**ohrA (Organic hydroperoxide resistance protein OhrA), Bacillus subtilis**

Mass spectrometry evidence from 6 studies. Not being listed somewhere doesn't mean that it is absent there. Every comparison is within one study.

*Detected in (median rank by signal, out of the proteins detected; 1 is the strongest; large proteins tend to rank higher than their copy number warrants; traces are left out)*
- cultured cells: no. 780 of 1700 (5 studies, 730 to 1300)
- pellicle biofilm: no. 1100 of 2500 (1 study)

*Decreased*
- Bacillus subtilis 168 cells grown in LB | ymcA deletion vs wild type, late exponential phase | 2-fold (n=4)
- pellicle biofilm of Bacillus subtilis NCIB 3610 | 32 h vs 8 h of biofilm growth | 1.7-fold (n=3)